## CHCHD6 (MICOS complex subunit MIC25) in Homo sapiens (entries 1 to 285 of 570)

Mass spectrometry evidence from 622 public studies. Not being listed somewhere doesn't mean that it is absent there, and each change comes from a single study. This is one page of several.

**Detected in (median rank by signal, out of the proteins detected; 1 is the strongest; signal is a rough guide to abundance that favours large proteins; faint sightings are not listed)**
* CA1 region of hippocampus; #620 of 5300 (1 study)
* entorhinal cortex; #650 of 4800 (1 study)
* germinal vesicle oocytes; #750 of 6000 (1 study)
* perirhinal cortex; #680 of 4900 (1 study)
* prefrontal cortex; #1000 of 8500 (1 study)
* hippocampus; #730 of 4100 (4 studies, 580 to 1200)
* 2-cell embryo; #950 of 6100 (1 study)
* interventricular septum; #980 of 5400 (1 study)
* kidney tubules; #970 of 5000 (1 study)
* neurons; #1100 of 5800 (1 study)
* cerebral cortex; #1200 of 5500 (5 studies, 890 to 1400)
* blastocyst; #1300 of 5800 (1 study)
* premotor cortex; #1000 of 3700 (1 study)
* double-positive cells; #1300 of 5800 (1 study)
* NBL-S cells; #1100 of 3900 (1 study)
* left ventricle myocardium; #950 of 2800 (1 study)
* cortical organoids; #1300 of 4900 (3 studies, 1200 to 1700)
* DKFZ-BT66 cells; #1500 of 5700 (1 study)
* MKN45 cells; #980 of 2400 (1 study)
* NCI-H23 cells; #1500 of 5400 (2 studies, 1300 to 1600)
* prostate cancer organoids; #1700 of 7100 (1 study)
* temporal cortex; #1500 of 4800 (2 studies, 1400 to 1500)
* OV231 cells; #1800 of 7200 (1 study)
* GSC456 glioblastoma stem cells; #1800 of 7000 (1 study)
* telencephalic organoids; #1600 of 5900 (1 study)
* astrocytes (Homo sapiens with Human immunodeficiency virus 1 with Severe acute respiratory syndrome coronavirus 2); #1600 of 5600 (1 study)
* oocytes; #940 of 1900 (1 study)
* hippocampal graft (Homo sapiens with Mus musculus); #1900 of 7600 (1 study)
* valve interstitial cells; #1900 of 7600 (1 study)
* KYSE-270 cells; #2000 of 8300 (1 study)
* astrocytes (Homo sapiens with Severe acute respiratory syndrome coronavirus 2); #1700 of 5600 (1 study)
* SK-BR-3 cells; #1700 of 5700 (2 studies, 1400 to 2000)
* pericytes (Homo sapiens with Severe acute respiratory syndrome coronavirus 2); #1800 of 6500 (1 study)
* Purkinje cells; #1400 of 3400 (1 study)
* DKFZ-BT40 cells; #1800 of 5600 (1 study)
* parietal cortex; #1400 of 3700 (1 study)
* proximal tubular epithelial cells; #1900 of 6400 (1 study)
* SKOV3-IP1 cells; #1900 of 6300 (1 study)
* testis; #1800 of 5700 (1 study)
* low-grade serous ovarian carcinoma cell lines; #1700 of 5500 (1 study)
* colorectal cancer organoids; #1900 of 6200 (3 studies, 1500 to 2500)
* induced neurons; #1800 of 5900 (5 studies, 1500 to 3000)
* pericytes (Homo sapiens with Human immunodeficiency virus 1 with Severe acute respiratory syndrome coronavirus 2); #2000 of 6500 (1 study)
* kidney cortex; #1900 of 6200 (1 study)
* iPSC-derived retinal pigment epithelium; #2100 of 7600 (1 study)
* substantia nigra; #1800 of 5000 (2 studies)
* adrenal gland; #2000 of 6300 (3 studies, 840 to 3800)
* stem cell-derived islets; #1700 of 4700 (1 study)
* occipital artery; #1600 of 4200 (1 study)
* Expi293F cells; #1500 of 3400 (1 study)
* colon organoids; #2200 of 7500 (1 study)
* induced hepatocytes; #2000 of 5900 (1 study)
* occipital cortex; #1600 of 3800 (1 study)
* sperm; #1700 of 4500 (6 studies, 830 to 2400)
* pancreatic islets; #2100 of 6900 (1 study)
* HEK293T cells (Homo sapiens with Severe acute respiratory syndrome coronavirus 2); #1900 of 5200 (1 study)
* mesenchymal stem cells; #2200 of 7200 (2 studies, 1500 to 2900)
* olfactory bulb; #1400 of 2700 (1 study)
* LS180 cells; #2700 of 11000 (1 study)
* alveolar type 2 epithelial cells; #1300 of 2600 (1 study)
* CD4+ T cells; #2300 of 7700 (1 study)
* cerebellum; #1600 of 3500 (2 studies, 1200 to 2000)
* HPAF-II cells; #1200 of 1900 (1 study)
* middle temporal gyrus; #1600 of 3200 (1 study)
* brain; #1900 of 4700 (5 studies, 980 to 3200)
* temporal artery; #1800 of 4200 (1 study)
* bone marrow plasma cells; #1700 of 3900 (1 study)
* LPS141 cells; #2300 of 6600 (1 study)
* KCNR cells; #2600 of 8700 (1 study)
* frontal cortex; #1800 of 4100 (3 studies, 1000 to 1900)
* sensorimotor cortex; #1600 of 3200 (1 study)
* N/TERT-1 keratinocytes; #2300 of 6900 (1 study)
* astrocytes; #1900 of 4800 (2 studies, 1900 to 2000)
* bronchoalveolar lavage fluid; #1900 of 4600 (1 study)
* BLM cells; #2500 of 7700 (1 study)
* pancreatic ductal adenocarcinoma xenograft (Homo sapiens with Mus musculus); #1500 of 2800 (1 study)
* meningioma; #1300 of 2100 (1 study)
* SK-OV-3 cells; #1900 of 4400 (2 studies, 1500 to 2200)
* temporal lobe; #1800 of 3800 (1 study)
* pancreas; #2300 of 6200 (3 studies, 2100 to 2600)
* right atrium; #2100 of 5200 (2 studies, 1900 to 2300)
* heart left ventricle; #2100 of 5600 (2 studies, 2100 to 2200)
* iPSC-derived cardiomyocytes; #2200 of 6100 (6 studies, 720 to 3600)
* Calu-3 cells; #2500 of 7400 (2 studies, 2200 to 2800)
* motor cortex; #1600 of 3000 (1 study)
* KM12C cells; #2400 of 6800 (1 study)
* midbrain organoids; #1900 of 4400 (2 studies, 1700 to 2200)
* BE(2)-C cells; #2200 of 5400 (2 studies, 1800 to 2500)
* left ventricle; #2100 of 5000 (5 studies, 1900 to 2600)
* A549 cells (Homo sapiens with Severe acute respiratory syndrome coronavirus 2); #2200 of 5500 (2 studies, 2100 to 2200)
* MAST109 cells; #2800 of 8700 (1 study)
* RD cells (Homo sapiens with Enterovirus A71); #1500 of 2600 (1 study)
* RPMI-8226 cells; #2300 of 6200 (2 studies, 2200 to 2400)
* prostate tumor orthograft (Homo sapiens with Mus musculus); #1600 of 3000 (1 study)
* pancreatic neuroendocrine neoplasm; #2500 of 7000 (1 study)
* HFF-1 cells (Homo sapiens with Human betaherpesvirus 5); #2100 of 5100 (1 study)
* adrenal medulla; #1500 of 2400 (1 study)
* Calu-3 cells (Homo sapiens with Severe acute respiratory syndrome coronavirus 2); #2600 of 7500 (2 studies)
* NCI-H1975 cells; #2700 of 7900 (1 study)
* exocrine pancreas; #2300 of 5800 (2 studies, 2200 to 2400)
* iPSC-derived myoblasts; #2300 of 5700 (1 study)
* pericytes; #2500 of 6500 (1 study)
* granulosa cells; #1900 of 4000 (4 studies, 1400 to 3900)
* A549-ACE2 cells (Homo sapiens with Severe acute respiratory syndrome coronavirus 2); #2400 of 6000 (2 studies, 2300 to 2400)
* TIG-3 cells; #2500 of 6700 (1 study)
* OE33 cells; #1900 of 3700 (1 study)
* ERα-CALUX cells; #2100 of 4700 (1 study)
* HCT116 cells; #2500 of 6300 (17 studies, middle half 2200 to 4200)
* keratinocytes; #2000 of 4100 (6 studies, 1700 to 3200)
* LX-2 cells; #2700 of 7300 (2 studies, 1800 to 3500)
* cancer cell lines; #2600 of 6900 (2 studies, 2000 to 3200)
* VL-17A cells; #2500 of 6100 (1 study)
* prostate cancer cells; #2900 of 8400 (2 studies, 2000 to 3700)
* NUGC-4 cells; #1500 of 2300 (1 study)
* pluripotent stem cell-derived neurons; #2000 of 4100 (1 study)
* skin fibroblasts; #2100 of 4400 (3 studies, 1300 to 4100)
* iPSC-derived astrocytes (Homo sapiens with JC polyomavirus); #2800 of 7600 (1 study)
* LGG275 astrocytoma cells; #2300 of 5300 (1 study)
* DLD-1 cells; #2600 of 6600 (5 studies, 2100 to 5700)
* limbal epithelial stem cells; #2000 of 4100 (1 study)
* iPSC-derived midbrain dopaminergic neurons; #2600 of 6800 (2 studies, 1800 to 3400)
* nasal mucosa; #2000 of 4000 (1 study)
* AMO-1 cells; #2000 of 3900 (2 studies, 1400 to 2600)
* cultured cancer cells; #2900 of 8300 (1 study)
* hepatocytes; #2200 of 4800 (4 studies, 1400 to 2300)
* pancreatic cancer cells; #2600 of 6300 (3 studies, 1200 to 4200)
* heart; #2100 of 4300 (2 studies, 1300 to 3000)
* iPSC-derived neural cells; #3000 of 8300 (1 study)
* A431/CCKBR cells; #1900 of 3500 (1 study)
* A431 cells; #2900 of 7900 (3 studies, 1100 to 3900)
* cardiac organoids; #2400 of 5200 (2 studies, 2200 to 2500)
* SW480 cells; #2800 of 7400 (6 studies, 1500 to 4500)
* A549-ACE2 cells; #2600 of 6000 (2 studies, 2300 to 2800)
* AML cells; #2600 of 6000 (1 study)
* EBC-1 cells; #2400 of 5000 (2 studies, 1600 to 3100)
* Merkel cell carcinoma xenograft tumor (Homo sapiens with Mus musculus); #3400 of 11000 (1 study)
* SK-N-BE(2) cells; #2700 of 6600 (2 studies, 2200 to 3200)
* HepG2 cells; #2800 of 7200 (15 studies, middle half 2600 to 3600)
* Mast97 cells; #3100 of 8700 (1 study)
* 293T cells; #2900 of 7600 (1 study)
* NCI-H2030 cells; #2500 of 5600 (2 studies, 2300 to 2700)
* myocardium; #1800 of 2800 (1 study)
* mammary xenograft tumor (Homo sapiens with Mus musculus); #3000 of 8100 (1 study)
* RMG-1 cells; #1700 of 2500 (1 study)
* Caco-2 cells (Homo sapiens with Severe acute respiratory syndrome coronavirus 2); #2600 of 5900 (2 studies)
* craniopharyngioma; #2000 of 3600 (1 study)
* BT-20 cells; #3100 of 8100 (1 study)
* skin tumor; #2700 of 6500 (1 study)
* left atrium; #2500 of 5300 (1 study)
* esophagus; #2600 of 6000 (1 study)
* HepAD38 cells; #2300 of 4400 (1 study)
* white matter; #2800 of 6900 (1 study)
* OMM2.3 cells; #2000 of 3300 (1 study)
* hepatocyte spheroids; #1900 of 3200 (1 study)
* Hs 578T cells; #2600 of 5800 (1 study)
* ABC-1 cells; #2000 of 3300 (1 study)
* Kasumi-1 cells; #2500 of 5200 (2 studies, 1800 to 3200)
* RCC4 cells; #2700 of 6300 (1 study)
* SK-MEL-28 cells; #3600 of 11000 (1 study)
* 293T cells (Homo sapiens with Severe acute respiratory syndrome coronavirus 2); #3000 of 7600 (1 study)
* neural progenitor cells; #3000 of 7300 (3 studies, 2000 to 3800)
* leukemic stem/progenitor cells; #3100 of 7800 (1 study)
* cortical plate; #1800 of 2600 (1 study)
* colon goblet cells; #2900 of 6800 (1 study)
* A549-ACE2 cells (Homo sapiens with Severe acute respiratory syndrome-related coronavirus); #2700 of 5700 (1 study)
* kidney tubular epithelial cells; #3400 of 9200 (1 study)
* bone marrow mesenchymal stromal cells; #2700 of 5800 (1 study)
* RKO cells; #3000 of 7000 (5 studies, 1700 to 3600)
* cervical squamous cell carcinoma cells; #2800 of 6300 (1 study)
* Hep3B2.1-7 cells; #2900 of 6600 (1 study)
* anterior lens capsule; #2700 of 5500 (1 study)
* cardiac microtissue; #2100 of 3300 (1 study)
* SW620 cells; #3000 of 6800 (3 studies, 2900 to 4400)
* HL-60 cells; #2600 of 5400 (3 studies, 1600 to 2900)
* exocrine pancreas parenchyma; #2800 of 5900 (1 study)
* iPSC-derived neuronal cells; #3200 of 7600 (1 study)
* breast tumor; #2700 of 5700 (2 studies, 2000 to 3400)
* honeycomb cyst airway; #2200 of 3500 (1 study)
* A549 cells (Homo sapiens with Influenza A virus); #3100 of 7100 (4 studies, 2800 to 3300)
* bronchial epithelial cells (Homo sapiens with Severe acute respiratory syndrome coronavirus 2); #2700 of 5400 (1 study)
* 22Rv1 cells; #2700 of 5600 (6 studies, 920 to 3900)
* A549 cells; #3100 of 7100 (18 studies, middle half 2600 to 3800)
* LS174T cells; #2500 of 4700 (2 studies, 2200 to 2800)
* D283 Med cells; #3600 of 9600 (1 study)
* LP-1 cells; #3300 of 8100 (1 study)
* Jurkat cells; #3000 of 6500 (11 studies, middle half 2000 to 3900)
* TT cells; #3300 of 8100 (1 study)
* skin organoid epidermis; #3100 of 7100 (1 study)
* Ishikawa cells; #3100 of 6800 (1 study)
* Huh7 cells (Homo sapiens with Severe acute respiratory syndrome coronavirus 2); #3200 of 7600 (1 study)
* iPSC-derived astrocytes; #3100 of 6800 (4 studies, 1700 to 3900)
* iPSC-derived macrophages; #3600 of 9100 (1 study)
* ARPE-19 cells; #3400 of 8300 (1 study)
* kidney tubulointerstitium; #3100 of 6800 (1 study)
* LM3 cells; #2700 of 5300 (1 study)
* iPSC-derived dopaminergic neurons; #3500 of 8800 (1 study)
* HMC3 cells; #3400 of 8100 (2 studies, 1400 to 5300)
* enteroids; #3000 of 6300 (1 study)
* Caco-2 cells; #2700 of 5200 (3 studies, 1700 to 2900)
* SNU-387 cells; #3000 of 6300 (2 studies, 2900 to 3100)
* coronary artery endothelial cells; #2100 of 3100 (1 study)
* KBM-7 cells; #3300 of 7500 (1 study)
* gastric cancer cell lines; #3300 of 7500 (1 study)
* microglia; #3300 of 7200 (1 study)
* CHME3 cells; #2400 of 3800 (1 study)
* differentiated neural progenitor cells; #3000 of 5900 (1 study)
* SNU-C5 cells (Homo sapiens with Escherichia coli); #3700 of 9100 (1 study)
* HMy2.C1R cells; #3400 of 7700 (1 study)
* colorectal tumor; #3900 of 10000 (1 study)
* skin; #2800 of 5200 (1 study)
* MDA-MB-468 cells; #3100 of 6200 (4 studies, 2200 to 4400)
* bronchial epithelial cells; #2900 of 5500 (1 study)
* pancreatic duct-like organoids; #2800 of 5200 (2 studies, 2400 to 3300)
* hepatic stellate cells; #3200 of 6400 (1 study)
* MCF10A cells; #3300 of 7200 (5 studies, 2200 to 5500)
* HAP1 cells; #3300 of 7100 (7 studies, 2300 to 4800)
* N/TERT keratinocytes; #2700 of 4700 (1 study)
* pancreatic stroma; #2900 of 5300 (1 study)
* SW1990 cells; #3300 of 7000 (1 study)
* mobilized peripheral blood CD34+ cells; #3600 of 8300 (1 study)
* MDA-MB-231 cells; #3100 of 6000 (12 studies, middle half 2600 to 3700)
* cerebral organoids; #3400 of 7200 (4 studies, 2300 to 3900)
* SW48 cells; #2300 of 3400 (1 study)
* Huh7 cells (Homo sapiens with MERS coronavirus); #3300 of 6900 (1 study)
* Huh7 cells; #3400 of 7400 (9 studies, middle half 3100 to 3800)
* KG-1a cells; #3100 of 6000 (1 study)
* SK-MEL-147 cells; #3600 of 8000 (1 study)
* bronchial epithelial cells (Homo sapiens with Severe acute respiratory syndrome-related coronavirus); #3000 of 5400 (1 study)
* T-ALL cells; #3500 of 7500 (1 study)
* HT-1080 cells; #3700 of 8200 (3 studies, 2000 to 5600)
* primary hepatocytes; #3000 of 5400 (2 studies, 2500 to 3500)
* imBMEP-A cells; #2400 of 3500 (1 study)
* GP2d cells; #3200 of 6200 (1 study)
* bladder cancer cell lines; #2800 of 4900 (1 study)
* ovarian tumor; #3500 of 7300 (3 studies, 3300 to 5000)
* transplanted colon organoids; #2800 of 4700 (1 study)
* VCaP cells; #3200 of 6300 (2 studies, 3000 to 3500)
* PEO1 cells; #3300 of 6300 (1 study)
* medulloblastoma; #3600 of 7700 (2 studies, 3500 to 3700)
* SNU-C5 cells; #3700 of 8000 (1 study)
* cultured adipocytes; #3200 of 6000 (1 study)
* iPSC-derived neurons; #3600 of 7500 (4 studies, 2700 to 4100)
* Huh7 xenograft tumor (Homo sapiens with Mus musculus); #2800 of 4400 (1 study)
* Panc-1 cells; #3400 of 6600 (5 studies, 2400 to 5400)
* tumor; #3300 of 6200 (1 study)
* DAOY cells; #3500 of 7000 (1 study)
* urothelial tumoroids; #2600 of 3800 (1 study)
* dentate gyrus; #2900 of 4900 (1 study)
* medulloblastoma tumor; #3800 of 8300 (1 study)
* NCI-H292 cells; #3200 of 6000 (1 study)
* synovial fibroblasts; #3300 of 6000 (1 study)
* soleus muscle; #3200 of 5800 (1 study)
* SaOS-2 cells; #3600 of 7000 (1 study)
* thyroid gland; #2700 of 4000 (1 study)
* HEK293 cells; #3600 of 7100 (22 studies, middle half 2900 to 4200)
* T cells; #2600 of 3700 (1 study)
* MOLM-13 cells; #2600 of 3800 (1 study)
* PLB-985 cells; #3300 of 5900 (1 study)
* Capan-2 cells; #3000 of 4900 (1 study)
* WaGa cells (Homo sapiens with Merkel cell polyomavirus); #2800 of 4200 (1 study)
* EA.hy926 cells; #3800 of 7900 (2 studies, 3500 to 4100)
* iPSC-derived cardioids; #2900 of 4600 (1 study)
* NB1 cells; #3900 of 8300 (2 studies, 3800 to 4000)
* BeWo b30 cells; #2700 of 4000 (1 study)
* JJN-3 cells; #4000 of 8400 (1 study)
* dermal fibroblasts; #3500 of 6400 (3 studies, 3000 to 4500)
* C-28/I2 cells; #2700 of 3800 (1 study)
* RH36 cells; #2800 of 4300 (1 study)
* SKM-1 cells; #3400 of 6000 (1 study)
* kidney; #2900 of 4500 (1 study)
* OVCAR-3 cells; #4000 of 8700 (2 studies, 3100 to 5000)
* A375 cells; #3600 of 6800 (7 studies, 1700 to 5000)
* SH-SY5Y cells; #3800 of 7500 (9 studies, middle half 3400 to 4800)
* thoracic aorta; #3600 of 6800 (1 study)
* endothelial cells; #2900 of 4300 (1 study)
* colon mucosa; #2800 of 4200 (1 study)
* BT-549 cells; #3700 of 7000 (1 study)
* right atrial appendage; #2800 of 3900 (1 study)
* Huh7 cells (Homo sapiens with SARS coronavirus); #3500 of 6500 (1 study)
* U2OS cells; #3700 of 7000 (10 studies, middle half 2700 to 4400)
* memory T cells; #3300 of 5500 (1 study)
* COR-L24 cells; #4000 of 8500 (1 study)
* hESC-derived organoids; #3700 of 7200 (1 study)
* high-grade glioma; #3000 of 4600 (1 study)
* MIA PaCa-2 cells; #3500 of 6100 (3 studies, 3200 to 4800)